Mus musculus Ethanolamine-phosphate phospho-lyase (Etnppl)

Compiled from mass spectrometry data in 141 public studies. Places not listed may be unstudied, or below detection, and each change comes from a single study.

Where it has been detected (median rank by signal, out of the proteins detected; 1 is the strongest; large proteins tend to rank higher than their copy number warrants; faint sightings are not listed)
* astrocytes  #550 of 6200 (1 study)
* liver  #1300 of 4800 (84 studies, middle half 1000 to 1700)
* midbrain  #1600 of 5100 (1 study)
* forebrain  #2000 of 7600 (1 study)
* primary hepatocytes  #1700 of 4900 (2 studies, 1400 to 1900)
* thalamus  #2300 of 8800 (1 study)
* hypothalamus  #2400 of 6000 (7 studies, 970 to 3200)
* cerebellum  #2700 of 5700 (6 studies, 1200 to 4100)
* brain  #2900 of 6000 (18 studies, middle half 2400 to 3600)
* hepatocytes  #3400 of 7100 (2 studies, 3000 to 3800)
* retina  #3500 of 7500 (2 studies, 2100 to 4900)
* kidney  #3400 of 6600 (4 studies, 2200 to 4600)
* cerebral cortex  #3400 of 6700 (2 studies, 3100 to 3800)
* cortical GFP-negative cells  #2900 of 4700 (1 study)
* hippocampus  #2900 of 4500 (5 studies, 2500 to 4300)
* neural retina  #3200 of 5300 (1 study)
* forebrain excitatory neurons  #3000 of 4700 (1 study)
* striatum  #3700 of 6500 (5 studies, 2400 to 5200)
* nucleus accumbens  #3500 of 5400 (1 study)
* microglia  #4700 of 8300 (2 studies, 3700 to 5600)
* small intestine  #4500 of 6900 (1 study)

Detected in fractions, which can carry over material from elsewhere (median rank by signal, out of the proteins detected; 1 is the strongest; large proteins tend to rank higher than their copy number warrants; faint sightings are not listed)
* liver, post-nuclear supernatant  #440 of 3800 (1 study)
* liver, pericentric heterochromatin  #480 of 2100 (1 study)
* liver, cytoplasm  #870 of 6600 (1 study)
* liver, nuclear extract  #1000 of 6500 (1 study)

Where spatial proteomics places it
* cytoplasm (UniProt gives mitochondrion)  liver

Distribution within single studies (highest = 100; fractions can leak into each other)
* liver 100, brain 51, kidney 38
* liver 100, brain 31, kidney 22
* dorsal spinal cord 100, sciatic nerve 39, dorsal root ganglion 21
* cerebellum 100, tectum 88, septum 65, striatum 63, down to hippocampus 25

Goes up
* 30% caloric restriction vs ad libitum feeding, both with vehicle, in kidney of adult male C57Bl6 mice: quantified only in restriction + vehicle (n=5)
* NPLC0393 vs no NPLC0393, both with CCl4, in liver of male C57BL/6 mice: 1.6× (n=3)
* 4 weeks vs 1 week of age, in liver of C57BL/6J mice: 1.6× (n=10)
* hepatocyte Tsc1 knockout vs wild type, in livers of adult female mice after 24 h fasting: 1.5× (n=4)
* hepatocyte Tsc1 knockout with RagA GTP vs wild type, in livers of adult female mice after 24 h fasting: 1.4× (n=4)
* liver-specific Lonp1 knockout vs wild type, in liver of mice: 1.9× (n=3)
* arachidonic acid-rich ARASCO oil diet vs standard HFFC diet, in Faah S268D knock-in mice, in liver of adult mice fed a high-fat, high-fructose, high-cholesterol (HFFC) diet: 1.6× (n=7)
* long-acting glucagon analogue vs vehicle, chow diet, in liver of mice: 7.7× (n=4)

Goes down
* ischemia-reperfusion injury vs sham, both on control diet, in kidney of male mice: 1.7× (n=3)
* ischemia-reperfusion injury vs sham, both on methionine-deprived diet, in kidney of male mice: 1.6× (n=3)
* Apc/Smad4 intestinal cancer cachexia vs wild-type littermates, females, in liver of C57BL/6N-background mice: 1.5× (n=2)
* Apc/Smad4 intestinal cancer cachexia vs wild-type littermates, males, in liver of C57BL/6N-background mice: 2.3× (n=2)
* SEKI melanoma xenograft cachexia vs tumour-free controls, females, in liver of BALB/c nude mice: 2.1× (n=2)
* SEKI melanoma xenograft cachexia vs tumour-free controls, males, in liver of BALB/c nude mice: 2.1× (n=2)
* CCl4 vs olive oil control, in liver of male C57BL/6 mice: 1.7× (n=3)
* high-fat diet vs normal chow diet, in liver of adult male C57BL/6J mice: 3.4× (n=2)
* advanced NASH (fibrotic) vs normal, in liver of mice: 5× (n=8)
* high-fat diet with ethanol in drinking water vs untreated, in peptidisc membrane protein library from liver of mice: 1.7× (n=3)
* high-fat diet vs regular chow diet, 6 months, in liver of Ldlr-deficient mice: 1.8× (n=6)
* hepatocyte-specific Atg7 knockout vs control, in cytoplasmic fraction of livers from 3-month-old C57BL/6 mice: 2.3×
* hepatocyte Atg7 knockout with p62 S351A vs control, in cytoplasmic fraction of livers from 3-month-old C57BL/6 mice: 2.2×
* C26 tumour-bearing cachexia vs PBS control, both vehicle-treated, in liver of adult male CD2F1 mice: 6.6× (n=4)

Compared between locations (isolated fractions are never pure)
* cerebellum vs frontal cortex, in Mus musculus: 3.2× higher (n=8)
* dorsal spinal cord vs dorsal root ganglia, in Mus musculus: 4.5× higher (n=6)
* kidney vs brain, in Mus musculus: 1.4× lower (n=2)
* kidney vs brain, in Mus musculus: 1.5× lower (n=2)
* kidney vs liver, ZT4, in Mus musculus nuclear extract: 27× lower (n=3)
* kidney vs liver, ZT7, in Mus musculus nuclear extract: 26× lower (n=3)
* kidney vs liver, ZT10, in Mus musculus nuclear extract: 28× lower (n=3)
* lobule layer 8 vs lobule layer 1, in hepatocytes sorted by CD73 and E-cadherin from mouse liver: 13× higher (n=5)
* liver vs brain, in Mus musculus: 2× higher (n=2)
* liver vs brain, in Mus musculus: 3.2× higher (n=2)
* lung vs liver, in Mus musculus membranes: 3.3× lower (n=3)
* lung vs liver, ZT7, in Mus musculus nuclear extract: 19× lower (n=3)